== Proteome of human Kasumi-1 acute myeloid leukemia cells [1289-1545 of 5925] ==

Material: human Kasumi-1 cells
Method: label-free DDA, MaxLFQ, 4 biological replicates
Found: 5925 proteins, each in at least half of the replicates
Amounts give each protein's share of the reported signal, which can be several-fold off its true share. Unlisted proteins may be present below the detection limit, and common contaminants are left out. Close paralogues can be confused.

symbol	name	abundance (%)
CSTF2T	Cleavage stimulation factor subunit 2 tau variant	0.013
NCAPH	Condensin complex subunit 2	0.013
IQGAP2	Ras GTPase-activating-like protein IQGAP2	0.013
NPLOC4	Nuclear protein localization protein 4 homolog	0.013
UHRF1	E3 ubiquitin-protein ligase UHRF1	0.013
SLTM	SAFB-like transcription modulator	0.013
GAR1	H/ACA ribonucleoprotein complex subunit 1	0.013
MBNL1	Muscleblind-like protein 1	0.013
GALNT1	Polypeptide N-acetylgalactosaminyltransferase 1	0.013
NHP2	H/ACA ribonucleoprotein complex subunit 2	0.013
NUP107	Nuclear pore complex protein Nup107	0.013
RPL38	Large ribosomal subunit protein eL38	0.013
NOP14	Nucleolar protein 14	0.013
PELP1	Proline-, glutamic acid- and leucine-rich protein 1	0.013
WBP11	WW domain-binding protein 11	0.013
NUP160	Nuclear pore complex protein Nup160	0.013
FHOD1	FH1/FH2 domain-containing protein 1	0.013
MYDGF	Myeloid-derived growth factor	0.013
CPSF7	Cleavage and polyadenylation specificity factor subunit 7	0.013
TMEM33	Transmembrane protein 33	0.013
SP100	Nuclear autoantigen Sp-100	0.013
RFC5	Replication factor C subunit 5	0.013
SNRPC	U1 small nuclear ribonucleoprotein C	0.013
TYMS	Thymidylate synthase	0.013
ADRM1	Proteasomal ubiquitin receptor ADRM1	0.013
SAP18	Histone deacetylase complex subunit SAP18	0.013
CLUH	Clustered mitochondria protein homolog	0.013
TOMM20	Mitochondrial import receptor subunit TOM20 homolog	0.013
CLEC11A	C-type lectin domain family 11 member A	0.013
GSR	Glutathione reductase, mitochondrial	0.013
PRKAR1A	cAMP-dependent protein kinase type I-alpha regulatory subunit	0.013
PCM1	Pericentriolar material 1 protein	0.013
RRP1	Ribosomal RNA processing protein 1 homolog A	0.013
USP10	Ubiquitin carboxyl-terminal hydrolase 10	0.013
PPP3CA	Protein phosphatase 3 catalytic subunit alpha	0.013
CD99	CD99 antigen	0.013
PPP1R12A	Protein phosphatase 1 regulatory subunit 12A	0.013
IGF2R	Cation-independent mannose-6-phosphate receptor	0.013
FAH	Fumarylacetoacetase	0.013
COPE	Coatomer subunit epsilon	0.013
USP24	Ubiquitin carboxyl-terminal hydrolase 24	0.013
CTBP2	C-terminal-binding protein 2	0.013
PSMD4	26S proteasome non-ATPase regulatory subunit 4	0.013
TBL3	Transducin beta-like protein 3	0.013
ATP5PF	ATP synthase peripheral stalk subunit F6, mitochondrial	0.013
SNW1	SNW domain-containing protein 1	0.013
PRKAR2A	cAMP-dependent protein kinase type II-alpha regulatory subunit	0.013
DDX47	Probable ATP-dependent RNA helicase DDX47	0.012
SUN2	SUN domain-containing protein 2	0.012
NOP16	Nucleolar protein 16	0.012
DNAJC13	DnaJ homolog subfamily C member 13	0.012
GPD2	Glycerol-3-phosphate dehydrogenase, mitochondrial	0.012
PSMD10	26S proteasome non-ATPase regulatory subunit 10	0.012
NDUFS1	NADH-ubiquinone oxidoreductase 75 kDa subunit, mitochondrial	0.012
CLNS1A	Methylosome subunit pICln	0.012
DAZAP1	DAZ-associated protein 1	0.012
RBM10	RNA-binding protein 10	0.012
PLS3	Plastin-3	0.012
EIF1AY	Eukaryotic translation initiation factor 1A, Y-chromosomal	0.012
YLPM1	YLP motif-containing protein 1	0.012
PPIP5K2	Inositol hexakisphosphate and diphosphoinositol-pentakisphosphate kinase 2	0.012
CHID1	Chitinase domain-containing protein 1	0.012
AP3D1	AP-3 complex subunit delta-1	0.012
PSMD9	26S proteasome non-ATPase regulatory subunit 9	0.012
MDC1	Mediator of DNA damage checkpoint protein 1	0.012
MAP1S	Microtubule-associated protein 1S	0.012
AP2M1	AP-2 complex subunit mu	0.012
PSMD8	26S proteasome non-ATPase regulatory subunit 8	0.012
XPO7	Exportin-7	0.012
ZNF638	Zinc finger protein 638	0.012
BRD4	Bromodomain-containing protein 4	0.012
NUP85	Nuclear pore complex protein Nup85	0.012
MAGED2	Melanoma-associated antigen D2	0.012
ENSA	Alpha-endosulfine	0.012
UBXN1	UBX domain-containing protein 1	0.012
CHTOP	Chromatin target of PRMT1 protein	0.012
SCFD1	Sec1 family domain-containing protein 1	0.012
DNAJC2	DnaJ homolog subfamily C member 2	0.012
GRSF1	G-rich sequence factor 1	0.012
RPS10	Small ribosomal subunit protein eS10	0.012
TTI1	TELO2-interacting protein 1 homolog	0.012
PSMB6	Proteasome subunit beta type-6	0.012
DGKZ	Diacylglycerol kinase zeta	0.012
ZFR	Zinc finger RNA-binding protein	0.012
DTYMK	Thymidylate kinase	0.012
ARRB1	Beta-arrestin-1	0.012
PFDN5	Prefoldin subunit 5	0.012
DDX54	ATP-dependent RNA helicase DDX54	0.012
PLRG1	Pleiotropic regulator 1	0.012
SH3GLB1	Endophilin-B1	0.012
CDK11B/CDK11A	Cyclin-dependent kinase 11B	0.012
TMED2	Transmembrane emp24 domain-containing protein 2	0.012
SIN3A	Paired amphipathic helix protein Sin3a	0.012
NIPSNAP1	Protein NipSnap homolog 1	0.012
SUPV3L1	ATP-dependent RNA helicase SUPV3L1, mitochondrial	0.012
FAM162A	Protein FAM162A	0.012
NAA50	N-alpha-acetyltransferase 50	0.012
SCAMP3	Secretory carrier-associated membrane protein 3	0.012
DNAAF5	Dynein axonemal assembly factor 5	0.012
PFDN1	Prefoldin subunit 1	0.012
PTK2B	Protein-tyrosine kinase 2-beta	0.012
TPP1	Tripeptidyl-peptidase 1	0.012
ATP13A1	Endoplasmic reticulum transmembrane helix translocase	0.012
COX17	Cytochrome c oxidase copper chaperone	0.012
URB1	Nucleolar pre-ribosomal-associated protein 1	0.012
RFC2	Replication factor C subunit 2	0.012
RAB3GAP1	Rab3 GTPase-activating protein catalytic subunit	0.012
DDX27	Probable ATP-dependent RNA helicase DDX27	0.012
NOC4L	Nucleolar complex protein 4 homolog	0.012
CARS1	Cysteine--tRNA ligase, cytoplasmic	0.012
SRSF10	Serine/arginine-rich splicing factor 10	0.012
MPST	3-mercaptopyruvate sulfurtransferase	0.012
ANPEP	Aminopeptidase N	0.012
DPY30	Protein dpy-30 homolog	0.012
BCAT1	Branched-chain-amino-acid aminotransferase, cytosolic	0.012
DYNC1I2	Cytoplasmic dynein 1 intermediate chain 2	0.012
HMGN1	Non-histone chromosomal protein HMG-14	0.012
ARFGEF1	Brefeldin A-inhibited guanine nucleotide-exchange protein 1	0.012
CHAMP1	Chromosome alignment-maintaining phosphoprotein 1	0.012
RAP1GDS1	Rap1 GTPase-GDP dissociation stimulator 1	0.012
NUP62	Nuclear pore glycoprotein p62	0.012
WDR18	WD repeat-containing protein 18	0.012
UCHL3	Ubiquitin carboxyl-terminal hydrolase isozyme L3	0.012
CHCHD2/CHCHD2P9	Coiled-coil-helix-coiled-coil-helix domain-containing protein 2	0.012
RNASEH2B	Ribonuclease H2 subunit B	0.012
DYNLL1	Dynein light chain 1, cytoplasmic	0.012
STX7	Syntaxin-7	0.012
TM9SF3	Transmembrane 9 superfamily member 3	0.012
RNASEH2A	Ribonuclease H2 subunit A	0.012
WAPL	Wings apart-like protein homolog	0.012
LYPLA2	Acyl-protein thioesterase 2	0.012
NRDC	Nardilysin	0.012
COPS4	COP9 signalosome complex subunit 4	0.012
TIPRL	TIP41-like protein	0.012
KPNA4	Importin subunit alpha-3	0.012
NDUFA8	NADH dehydrogenase [ubiquinone] 1 alpha subcomplex subunit 8	0.012
ABCD3	ATP-binding cassette sub-family D member 3	0.012
ALDH6A1	Methylmalonate-semialdehyde/malonate-semialdehyde dehydrogenase [acylating], mitochondrial	0.012
MAPK14	Mitogen-activated protein kinase 14	0.012
MGMT	Methylated-DNA--protein-cysteine methyltransferase	0.012
ACTR1A	Alpha-centractin	0.012
PFDN6	Prefoldin subunit 6	0.012
OSBP	Oxysterol-binding protein 1	0.012
NOL6	Nucleolar protein 6	0.012
MAD1L1	Mitotic spindle assembly checkpoint protein MAD1	0.012
COX6B1	Cytochrome c oxidase subunit 6B1	0.012
GCDH	Glutaryl-CoA dehydrogenase, mitochondrial	0.012
ACO1	Cytoplasmic aconitate hydratase	0.011
DAD1	Dolichyl-diphosphooligosaccharide--protein glycosyltransferase subunit DAD1	0.011
FLII	Protein flightless-1 homolog	0.011
RPL35	Large ribosomal subunit protein uL29	0.011
NAE1	NEDD8-activating enzyme E1 regulatory subunit	0.011
CWC27	Spliceosome-associated protein CWC27 homolog	0.011
PLCG2	1-phosphatidylinositol 4,5-bisphosphate phosphodiesterase gamma-2	0.011
CIAO1	Probable cytosolic iron-sulfur protein assembly protein CIAO1	0.011
METAP2	Methionine aminopeptidase 2	0.011
CLIC4	Chloride intracellular channel protein 4	0.011
CHMP4B	Charged multivesicular body protein 4b	0.011
RB1	Retinoblastoma-associated protein	0.011
ETV6	Transcription factor ETV6	0.011
EMC1	ER membrane protein complex subunit 1	0.011
SAMSN1	SAM domain-containing protein SAMSN-1	0.011
GNPDA1	Glucosamine-6-phosphate deaminase 1	0.011
ACAA1	3-ketoacyl-CoA thiolase, peroxisomal	0.011
FANCI	Fanconi anemia group I protein	0.011
VPS26A	Vacuolar protein sorting-associated protein 26A	0.011
KIF2A	Kinesin-like protein KIF2A	0.011
ARID1A	AT-rich interactive domain-containing protein 1A	0.011
NDUFS2	NADH dehydrogenase [ubiquinone] iron-sulfur protein 2, mitochondrial	0.011
ELOB	Elongin-B	0.011
CPD	Carboxypeptidase D	0.011
YTHDF2	YTH domain-containing family protein 2	0.011
RPL7L1	Ribosomal protein uL30-like	0.011
UBQLN1	Ubiquilin-1	0.011
HDAC2	Histone deacetylase 2	0.011
SUMF2	Inactive C-alpha-formylglycine-generating enzyme 2	0.011
ZMPSTE24	CAAX prenyl protease 1 homolog	0.011
TRMT112	Multifunctional methyltransferase subunit TRM112-like protein	0.011
ELOC	Elongin-C	0.011
PRPF3	U4/U6 small nuclear ribonucleoprotein Prp3	0.011
CLPX	ATP-dependent clpX-like chaperone, mitochondrial	0.011
CRKL	Crk-like protein	0.011
CUL2	Cullin-2	0.011
PPP2R2A	Serine/threonine-protein phosphatase 2A 55 kDa regulatory subunit B alpha isoform	0.011
IPO9	Importin-9	0.011
LIMS1	LIM and senescent cell antigen-like-containing domain protein 1	0.011
GFM1	Elongation factor G, mitochondrial	0.011
GOLGB1	Golgin subfamily B member 1	0.011
TRRAP	Transformation/transcription domain-associated protein	0.011
ZNF326	DBIRD complex subunit ZNF326	0.011
LACTB2	Endoribonuclease LACTB2	0.011
IK	Protein Red	0.011
PSMB4	Proteasome subunit beta type-4	0.011
NUP153	Nuclear pore complex protein Nup153	0.011
AGK	Acylglycerol kinase, mitochondrial	0.011
RIF1	Telomere-associated protein RIF1	0.011
ITGB2	Integrin beta-2	0.011
THOC3	THO complex subunit 3	0.011
UTP14A	U3 small nucleolar RNA-associated protein 14 homolog A	0.011
GAK	Cyclin-G-associated kinase	0.011
PDAP1	28 kDa heat- and acid-stable phosphoprotein	0.011
GATAD2A	Transcriptional repressor p66-alpha	0.011
ALDH1B1	Aldehyde dehydrogenase X, mitochondrial	0.011
ALDOC	Fructose-bisphosphate aldolase C	0.011
TBCE	Tubulin-specific chaperone E	0.011
UQCRQ	Cytochrome b-c1 complex subunit 8	0.011
NUDCD1	NudC domain-containing protein 1	0.011
MYCBP2	E3 ubiquitin-protein ligase MYCBP2	0.011
RPF2	Ribosome production factor 2 homolog	0.011
PDIA5	Protein disulfide-isomerase A5	0.011
RAB8A	Ras-related protein Rab-8A	0.011
MRI1	Methylthioribose-1-phosphate isomerase	0.011
PML	Protein PML	0.011
CLASP2	CLIP-associating protein 2	0.011
STAT1	Signal transducer and activator of transcription 1-alpha/beta	0.011
GIT2	ARF GTPase-activating protein GIT2	0.011
SPG7	Mitochondrial inner membrane m-AAA protease component paraplegin	0.011
TMEM109	Voltage-gated monoatomic cation channel TMEM109	0.011
UBA3	NEDD8-activating enzyme E1 catalytic subunit	0.011
MTOR	Serine/threonine-protein kinase mTOR	0.011
SRSF11	Serine/arginine-rich splicing factor 11	0.011
SNRPE	Small nuclear ribonucleoprotein E	0.011
VAV1	Proto-oncogene vav	0.011
PUM3	Pumilio homolog 3	0.011
AHCTF1	Protein ELYS	0.011
GOLGA3	Golgin subfamily A member 3	0.011
HMGCS1	Hydroxymethylglutaryl-CoA synthase, cytoplasmic	0.011
MEPCE	7SK snRNA methylphosphate capping enzyme	0.011
CSNK2A2	Casein kinase II subunit alpha'	0.011
HBS1L	HBS1-like protein	0.011
RNF40	E3 ubiquitin-protein ligase BRE1B	0.011
NEK9	Serine/threonine-protein kinase Nek9	0.011
RFC3	Replication factor C subunit 3	0.011
MAP2K2	Dual specificity mitogen-activated protein kinase kinase 2	0.011
PHPT1	14 kDa phosphohistidine phosphatase	0.011
ATOX1	Copper transport protein ATOX1	0.011
SKIC8	Superkiller complex protein 8	0.011
TUBB4A	Tubulin beta-4A chain	0.011
PSAT1	Phosphoserine aminotransferase	0.01
RTN3	Reticulon-3	0.01
TIMM13	Mitochondrial import inner membrane translocase subunit Tim13	0.01
SMARCE1	SWI/SNF-related matrix-associated actin-dependent regulator of chromatin subfamily E member 1	0.01
SDF2L1	Stromal cell-derived factor 2-like protein 1	0.01
PDCD6	Programmed cell death protein 6	0.01
ELOA	Elongin-A	0.01
PLCG1	1-phosphatidylinositol 4,5-bisphosphate phosphodiesterase gamma-1	0.01
UQCRB	Cytochrome b-c1 complex subunit 7	0.01
PLAA	Phospholipase A-2-activating protein	0.01
TMOD3	Tropomodulin-3	0.01
CSNK2B	Casein kinase II subunit beta	0.01
UBR5	E3 ubiquitin-protein ligase UBR5	0.01
MGST3	Glutathione S-transferase 3, mitochondrial	0.01
PWP1	Periodic tryptophan protein 1 homolog	0.01
PHF6	PHD finger protein 6	0.01
RCN2	Reticulocalbin-2	0.01
SRSF5	Serine/arginine-rich splicing factor 5	0.01
MRPS5	Small ribosomal subunit protein uS5m	0.01